CELE_R148.3 DUF2846 domain-containing protein in Caenorhabditis elegans

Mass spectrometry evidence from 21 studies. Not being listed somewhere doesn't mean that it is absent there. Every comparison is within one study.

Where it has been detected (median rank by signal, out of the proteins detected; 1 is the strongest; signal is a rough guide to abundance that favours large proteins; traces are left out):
- young adult	rank 760 of 5200 (2 studies, 580 to 950)
- intestine	rank 990 of 2100 (1 study)
- whole animal	rank 1500 of 5000 (3 studies, 1200 to 2600)
- larva	rank 1300 of 3300 (1 study)
- whole organism	rank 1600 of 4100 (6 studies, 1300 to 1800)
- whole body	rank 1900 of 5100 (4 studies, 1900 to 2300)
- dauer larva	rank 1700 of 3100 (1 study)

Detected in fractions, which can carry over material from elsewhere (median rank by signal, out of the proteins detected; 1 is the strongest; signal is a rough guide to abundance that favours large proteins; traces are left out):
- whole animal, polysomes	rank 410 of 2900 (1 study)

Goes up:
- adult day 10 vs adult day 1, in single whole adult Caenorhabditis elegans worms: 2.6× (n=10)
- adult day 5 vs adult day 1, in single whole adult Caenorhabditis elegans worms: 1.7× (n=11)

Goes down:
- added Sip1 vs no added chaperone, in insoluble fraction of lysate from non-synchronized hsp-17 deletion Caenorhabditis elegans heated at 37 °C: 1.7× (n=4)

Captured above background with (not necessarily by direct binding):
- SUTU-7::TurboID pull-down vs SEC-61.B TurboID control, in streptavidin pull-downs of biotinylated proteins from whole L4/young adult Caenorhabditis elegans MP3 strain: 2.2× (n=3)

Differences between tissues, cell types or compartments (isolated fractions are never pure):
- gonad vs intestine, single-worm tissue, in Caenorhabditis elegans: 12× lower (n=6)
- gonad vs intestine, tissue pooled from five worms, in Caenorhabditis elegans: 8.9× lower (n=4)
- gonad vs intestine, in Caenorhabditis elegans: 9.8× lower (n=3)